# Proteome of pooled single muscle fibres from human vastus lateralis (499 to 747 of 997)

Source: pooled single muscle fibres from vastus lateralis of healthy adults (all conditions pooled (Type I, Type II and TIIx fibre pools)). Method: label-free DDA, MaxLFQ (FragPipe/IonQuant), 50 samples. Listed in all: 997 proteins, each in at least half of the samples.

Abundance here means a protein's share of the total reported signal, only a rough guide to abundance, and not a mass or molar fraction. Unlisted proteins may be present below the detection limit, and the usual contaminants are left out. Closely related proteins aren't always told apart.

Rank	Gene	Protein name	Abundance (ppm)	Found in
499	ACADSB	Short/branched chain specific acyl-CoA dehydrogenase, mitochondrial	79	50/50
500	RPS10	Small ribosomal subunit protein eS10	78	48/50
501	HMGB1	High mobility group protein B1	78	50/50
502	MPI	Mannose-6-phosphate isomerase	78	48/50
503	PCBD2	Pterin-4-alpha-carbinolamine dehydratase 2	78	49/50
504	PSMD13	26S proteasome non-ATPase regulatory subunit 13	78	49/50
505	CAMK2G	Calcium/calmodulin-dependent protein kinase type II subunit gamma	77	50/50
506	PSMB2	Proteasome subunit beta type-2	77	50/50
507	ACO1	Cytoplasmic aconitate hydratase	77	49/50
508	SLMAP	Sarcolemmal membrane-associated protein	76	49/50
509	PIN1	Peptidyl-prolyl cis-trans isomerase NIMA-interacting 1	76	37/50
510	ALDH1B1	Aldehyde dehydrogenase X, mitochondrial	76	50/50
511	NACA	Nascent polypeptide-associated complex subunit alpha, muscle-specific form	76	50/50
512	RACK1	Small ribosomal subunit protein RACK1	76	50/50
513	COQ6	Ubiquinone biosynthesis monooxygenase COQ6, mitochondrial	76	50/50
514	DNPH1	5-hydroxymethyl-dUMP N-hydrolase	75	49/50
515	PSMB3	Proteasome subunit beta type-3	75	50/50
516	ATP5F1E	ATP synthase F(1) complex subunit epsilon, mitochondrial	75	44/50
517	CBR1	Carbonyl reductase [NADPH] 1	75	46/50
518	SMTNL1	Smoothelin-like protein 1	75	43/50
519	FITM1	Fat storage-inducing transmembrane protein 1	75	50/50
520	PGAM1	Phosphoglycerate mutase 1	75	49/50
521	GLUD1	Glutamate dehydrogenase 1, mitochondrial	74	50/50
522	ISOC2	Isochorismatase domain-containing protein 2	74	50/50
523	PPP2CB	Serine/threonine-protein phosphatase 2A catalytic subunit beta isoform	73	49/50
524	PTGR2	Prostaglandin reductase 2	73	48/50
525	DARS1	Aspartate--tRNA ligase, cytoplasmic	73	50/50
526	GSTK1	Glutathione S-transferase kappa 1	72	49/50
527	LUM	Lumican	72	49/50
528	ARHGDIA	Rho GDP-dissociation inhibitor 1	71	46/50
529	NID2	Nidogen-2	71	50/50
530	MUSTN1	Musculoskeletal embryonic nuclear protein 1	71	50/50
531	NAP1L4	Nucleosome assembly protein 1-like 4	71	50/50
532	IPO5	Importin-5	71	50/50
533	LMOD3	Leiomodin-3	71	50/50
534	CTSD	Cathepsin D	70	50/50
535	TMEM143	Transmembrane protein 143	70	44/50
536	NT5C3A	Cytosolic 5'-nucleotidase 3A	70	50/50
537	IMPA1	Inositol monophosphatase 1	69	47/50
538	HPX	Hemopexin	69	45/50
539	CACNA1S	Voltage-dependent L-type calcium channel subunit alpha-1S	69	50/50
540	PGM5	Phosphoglucomutase-like protein 5	68	36/50
541	DDB1	DNA damage-binding protein 1	68	50/50
542	NAMPT	Nicotinamide phosphoribosyltransferase	67	50/50
543	L2HGDH	L-2-hydroxyglutarate dehydrogenase, mitochondrial	67	50/50
544	EPM2A	Laforin	67	50/50
545	SLIRP	SRA stem-loop-interacting RNA-binding protein, mitochondrial	66	46/50
546	CACNG1	Voltage-dependent calcium channel gamma-1 subunit	66	31/50
547	NT5C1A	Cytosolic 5'-nucleotidase 1A	66	50/50
548	ALDH1L1	Cytosolic 10-formyltetrahydrofolate dehydrogenase	65	50/50
549	ACOT13	Acyl-coenzyme A thioesterase 13	65	49/50
550	AKR7A2	Aflatoxin B1 aldehyde reductase member 2	65	45/50
551	HNRNPK	Heterogeneous nuclear ribonucleoprotein K	65	50/50
552	CAB39	Calcium-binding protein 39	65	50/50
553	PDIA3	Protein disulfide-isomerase A3	65	50/50
554	CD59	CD59 glycoprotein	64	50/50
555	LTA4H	Leukotriene A-4 hydrolase	64	49/50
556	PSMC5	26S proteasome regulatory subunit 8	64	50/50
557	PPIF	Peptidyl-prolyl cis-trans isomerase F, mitochondrial	64	49/50
558	LANCL1	Glutathione S-transferase LANCL1	64	49/50
559	MYL6	Myosin light polypeptide 6	64	47/50
560	MYLK2	Myosin light chain kinase 2, skeletal/cardiac muscle	64	50/50
561	NDUFS7	NADH dehydrogenase [ubiquinone] iron-sulfur protein 7, mitochondrial	63	49/50
562	CAMK2D	Calcium/calmodulin-dependent protein kinase type II subunit delta	63	48/50
563	FBN1	Fibrillin-1	63	49/50
564	FGA	Fibrinogen alpha chain	63	50/50
565	PFN1	Profilin-1	63	49/50
566	TRIM54	Tripartite motif-containing protein 54	63	50/50
567	BCAT2	Branched-chain-amino-acid aminotransferase, mitochondrial	63	45/50
568	SPEG	Striated muscle preferentially expressed protein kinase	63	50/50
569	CCT4	T-complex protein 1 subunit delta	62	50/50
570	JPH2	Junctophilin-2	62	50/50
571	HNRNPD	Heterogeneous nuclear ribonucleoprotein D0	62	47/50
572	APEH	Acylamino-acid-releasing enzyme	62	50/50
573	ATP5ME	ATP synthase F(0) complex subunit e, mitochondrial	62	43/50
574	PPP1R3A	Protein phosphatase 1 regulatory subunit 3A	62	50/50
575	RPN1	Dolichyl-diphosphooligosaccharide--protein glycosyltransferase subunit 1	61	50/50
576	SPTB	Spectrin beta chain, erythrocytic	61	50/50
577	HSPB3	Heat shock protein beta-3	61	49/50
578	PBXIP1	Pre-B-cell leukemia transcription factor-interacting protein 1	61	50/50
579	SGCA	Alpha-sarcoglycan	61	50/50
580	FGB	Fibrinogen beta chain	61	50/50
581	FECH	Ferrochelatase, mitochondrial	61	50/50
582	ACY1	Aminoacylase-1	61	44/50
583	CALU	Calumenin	61	50/50
584	RAB2A	Ras-related protein Rab-2A	61	50/50
585	DAG1	Dystroglycan 1	60	50/50
586	NRAP	Nebulin-related-anchoring protein	60	49/50
587	PLCD4	1-phosphatidylinositol 4,5-bisphosphate phosphodiesterase delta-4	60	50/50
588	ADHFE1	Hydroxyacid-oxoacid transhydrogenase, mitochondrial	60	47/50
589	ECHDC3	Enoyl-CoA hydratase domain-containing protein 3, mitochondrial	60	45/50
590	ATP5MK	ATP synthase F(0) complex subunit k, mitochondrial	59	28/50
591	SAR1B	Small COPII coat GTPase SAR1B	59	50/50
592	RPS15A	Small ribosomal subunit protein uS8	59	41/50
593	GPX4	Phospholipid hydroperoxide glutathione peroxidase GPX4	59	45/50
594	GPD2	Glycerol-3-phosphate dehydrogenase, mitochondrial	59	50/50
595	STIM1	Stromal interaction molecule 1	59	43/50
596	SNTB1	Beta-1-syntrophin	59	49/50
597	RHOA	Transforming protein RhoA	59	41/50
598	SDHD	Succinate dehydrogenase [ubiquinone] cytochrome b small subunit, mitochondrial	58	47/50
599	DPYSL3	Dihydropyrimidinase-related protein 3	58	34/50
600	RAC1	Ras-related C3 botulinum toxin substrate 1	58	29/50
601	HNRNPU	Heterogeneous nuclear ribonucleoprotein U	57	35/50
602	KPNA3	Importin subunit alpha-4	57	48/50
603	PSMC1	26S proteasome regulatory subunit 4	57	50/50
604	IDH1	Isocitrate dehydrogenase [NADP] cytoplasmic	57	50/50
605	CZIB	CXXC motif containing zinc binding protein	57	45/50
606	RTCB	RNA-splicing ligase RtcB homolog	57	50/50
607	MTHFD1	C-1-tetrahydrofolate synthase, cytoplasmic	57	49/50
608	SLC16A1	Monocarboxylate transporter 1	57	50/50
609	HNRNPA3	Heterogeneous nuclear ribonucleoprotein A3	57	50/50
610	NPM1	Nucleophosmin	56	50/50
611	ANXA7	Annexin A7	56	50/50
612	AKR1C2	Aldo-keto reductase family 1 member C2	56	42/50
613	SCCPDH	Saccharopine dehydrogenase-like oxidoreductase	56	48/50
614	KPNA4	Importin subunit alpha-3	56	49/50
615	TTR	Transthyretin	56	39/50
616	SERPINB1	Leukocyte elastase inhibitor	55	49/50
617	APOA1	Apolipoprotein A-I	55	50/50
618	PERM1	PGC-1 and ERR-induced regulator in muscle protein 1	55	50/50
619	PABPC4	Polyadenylate-binding protein 4	55	50/50
620	JUP	Junction plakoglobin	55	50/50
621	ANXA5	Annexin A5	55	50/50
622	MLIP	Muscular LMNA-interacting protein	55	49/50
623	GSR	Glutathione reductase, mitochondrial	55	49/50
624	CAPN2	Calpain-2 catalytic subunit	54	50/50
625	LRRC20	Leucine-rich repeat-containing protein 20	54	33/50
626	PROB1	Proline-rich basic protein 1	54	48/50
627	CCT6A	T-complex protein 1 subunit zeta	54	49/50
628	PSMB7	Proteasome subunit beta type-7	54	37/50
629	RAB21	Ras-related protein Rab-21	54	43/50
630	AAMDC	Mth938 domain-containing protein	54	49/50
631	PSMD6	26S proteasome non-ATPase regulatory subunit 6	53	50/50
632	OPA1	Dynamin-like GTPase OPA1, mitochondrial	53	49/50
633	PLIN3	Perilipin-3	52	50/50
634	PSMD2	26S proteasome non-ATPase regulatory subunit 2	52	50/50
635	OLA1	Obg-like ATPase 1	52	50/50
636	LRRC47	Leucine-rich repeat-containing protein 47	52	48/50
637	IGLL5	Immunoglobulin lambda-like polypeptide 5	52	48/50
638	MAPT	Microtubule-associated protein tau	52	49/50
639	GANAB	Neutral alpha-glucosidase AB	52	49/50
640	TRAP1	Heat shock protein 75 kDa, mitochondrial	51	50/50
641	ATAD3A	ATPase family AAA domain-containing protein 3A	51	49/50
642	NDUFB4	NADH dehydrogenase [ubiquinone] 1 beta subcomplex subunit 4	51	42/50
643	PLIN2	Perilipin-2	51	40/50
644	ERLIN2	Erlin-2	51	47/50
645	ACSF2	Medium-chain acyl-CoA ligase ACSF2, mitochondrial	50	47/50
646	CCT3	T-complex protein 1 subunit gamma	50	47/50
647	GRB2	Growth factor receptor-bound protein 2	50	50/50
648	SPTAN1	Spectrin alpha chain, non-erythrocytic 1	50	50/50
649	COPS6	COP9 signalosome complex subunit 6	50	49/50
650	TMT1A	Thiol S-methyltransferase TMT1A	50	37/50
651	DCXR	L-xylulose reductase	49	49/50
652	HNRNPC	Heterogeneous nuclear ribonucleoproteins C1/C2	49	49/50
653	RPS6KA3	Ribosomal protein S6 kinase alpha-3	49	44/50
654	PURA	Transcriptional activator protein Pur-alpha	49	50/50
655	EIF1	Eukaryotic translation initiation factor 1	49	44/50
656	HSD17B10	3-hydroxyacyl-CoA dehydrogenase type-2	49	49/50
657	KARS1	Lysine--tRNA ligase	48	49/50
658	MCU	Calcium uniporter protein, mitochondrial	48	40/50
659	PSMA4	Proteasome subunit alpha type-4	48	50/50
660	RALA	Ras-related protein Ral-A	48	48/50
661	SERPINB6	Serpin B6	47	49/50
662	CCT8	T-complex protein 1 subunit theta	47	50/50
663	ACTN4	Alpha-actinin-4	47	50/50
664	PSMD11	26S proteasome non-ATPase regulatory subunit 11	47	50/50
665	PRPS1	Ribose-phosphate pyrophosphokinase 1	47	49/50
666	FXR1	RNA-binding protein FXR1	46	42/50
667	POTEF	POTE ankyrin domain family member F	46	32/50
668	PSMB4	Proteasome subunit beta type-4	46	33/50
669	IGHA1	Immunoglobulin heavy constant alpha 1	46	39/50
670	ATP1B1	Sodium/potassium-transporting ATPase subunit beta-1	46	43/50
671	ABLIM2	Actin-binding LIM protein 2	46	50/50
672	MAPRE2	Microtubule-associated protein RP/EB family member 2	46	49/50
673	ALAD	Delta-aminolevulinic acid dehydratase	46	31/50
674	PSMD4	26S proteasome non-ATPase regulatory subunit 4	46	48/50
675	RPN2	Dolichyl-diphosphooligosaccharide--protein glycosyltransferase subunit 2	46	50/50
676	LMAN1	Protein ERGIC-53	45	42/50
677	PPP2R2A	Serine/threonine-protein phosphatase 2A 55 kDa regulatory subunit B alpha isoform	45	50/50
678	KGD4	Alpha-ketoglutarate dehydrogenase component 4	45	49/50
679	UNC45B	Protein unc-45 homolog B	45	50/50
680	DYNC1H1	Cytoplasmic dynein 1 heavy chain 1	45	50/50
681	PSMA3	Proteasome subunit alpha type-3	45	50/50
682	DNM1L	Dynamin-1-like protein	45	48/50
683	SPTBN1	Spectrin beta chain, non-erythrocytic 1	44	39/50
684	ELOB	Elongin-B	44	50/50
685	AFG3L2	Mitochondrial inner membrane m-AAA protease component AFG3L2	44	50/50
686	LAP3	Cytosol aminopeptidase	44	50/50
687	NAPA	Alpha-soluble NSF attachment protein	44	44/50
688	TMEM14C	Transmembrane protein 14C	44	50/50
689	COPS5	COP9 signalosome complex subunit 5	44	40/50
690	APOO	MICOS complex subunit MIC26	43	50/50
691	ARL8B	ADP-ribosylation factor-like protein 8B	43	50/50
692	SLC4A1	Band 3 anion transport protein	43	49/50
693	STIP1	Stress-induced-phosphoprotein 1	43	50/50
694	PGP	Glycerol-3-phosphate phosphatase	43	42/50
695	ABHD14B	Putative protein-lysine deacylase ABHD14B	43	48/50
696	PSMC6	26S proteasome regulatory subunit 10B	43	50/50
697	ENDOG	Endonuclease G, mitochondrial	43	33/50
698	PITRM1	Presequence protease, mitochondrial	42	33/50
699	CCT5	T-complex protein 1 subunit epsilon	42	50/50
700	HINT2	Adenosine 5'-monophosphoramidase HINT2	42	36/50
701	TIMM44	Mitochondrial import inner membrane translocase subunit TIM44	42	48/50
702	ACOT9	Acyl-coenzyme A thioesterase 9, mitochondrial	42	48/50
703	LMOD2	Leiomodin-2	42	49/50
704	GPS1	COP9 signalosome complex subunit 1	42	49/50
705	PCCA	Propionyl-CoA carboxylase alpha chain, mitochondrial	42	47/50
706	NDUFB7	NADH dehydrogenase [ubiquinone] 1 beta subcomplex subunit 7	42	49/50
707	PSMC3	26S proteasome regulatory subunit 6A	41	48/50
708	RPLP0	Large ribosomal subunit protein uL10	41	49/50
709	ARF3	ADP-ribosylation factor 3	41	42/50
710	FIS1	Mitochondrial fission 1 protein	41	44/50
711	ENDOD1	Endonuclease domain-containing 1 protein	41	48/50
712	PSME2	Proteasome activator complex subunit 2	41	48/50
713	MPC1	Mitochondrial pyruvate carrier 1	41	38/50
714	IVD	Isovaleryl-CoA dehydrogenase, mitochondrial	41	49/50
715	DDX1	ATP-dependent RNA helicase DDX1	41	50/50
716	TSN	Translin	41	50/50
717	TMEM43	Transmembrane protein 43	40	45/50
718	FHOD1	FH1/FH2 domain-containing protein 1	40	50/50
719	TMX4	Thioredoxin-related transmembrane protein 4	40	49/50
720	ATP5IF1	ATPase inhibitor, mitochondrial	40	49/50
721	CAVIN2	Caveolae-associated protein 2	39	31/50
722	PSMA2	Proteasome subunit alpha type-2	39	50/50
723	ANXA11	Annexin A11	39	50/50
724	KPNB1	Importin subunit beta-1	39	49/50
725	EEF1A1	Elongation factor 1-alpha 1	39	36/50
726	EIF4G1	Eukaryotic translation initiation factor 4 gamma 1	39	50/50
727	LAMB1	Laminin subunit beta-1	39	45/50
728	PSMD7	26S proteasome non-ATPase regulatory subunit 7	39	47/50
729	DDOST	Dolichyl-diphosphooligosaccharide--protein glycosyltransferase 48 kDa subunit	39	44/50
730	TOM1	Target of Myb1 membrane trafficking protein	38	48/50
731	PSMD12	26S proteasome non-ATPase regulatory subunit 12	38	46/50
732	SBDS	Ribosome maturation protein SBDS	38	48/50
733	RTN4IP1	NAD(P)H oxidoreductase RTN4IP1, mitochondrial	38	48/50
734	PRKAG1	5'-AMP-activated protein kinase subunit gamma-1	38	48/50
735	PSMD3	26S proteasome non-ATPase regulatory subunit 3	37	49/50
736	EPRS1	Bifunctional glutamate/proline--tRNA ligase	37	50/50
737	OTUB1	Ubiquitin thioesterase OTUB1	37	50/50
738	RPL17	Large ribosomal subunit protein uL22	37	43/50
739	MICOS13	MICOS complex subunit MIC13	37	47/50
740	SUCLG2	Succinate--CoA ligase [GDP-forming] subunit beta, mitochondrial	37	48/50
741	CUL5	Cullin-5	37	50/50
742	COPS2	COP9 signalosome complex subunit 2	37	50/50
743	USP5	Ubiquitin carboxyl-terminal hydrolase 5	37	50/50
744	PRKAA2	5'-AMP-activated protein kinase catalytic subunit alpha-2	37	49/50
745	ACP1	Low molecular weight phosphotyrosine protein phosphatase	37	39/50
746	H3-3A	Histone H3.3	37	45/50
747	MYO18A	Unconventional myosin-XVIIIa	37	46/50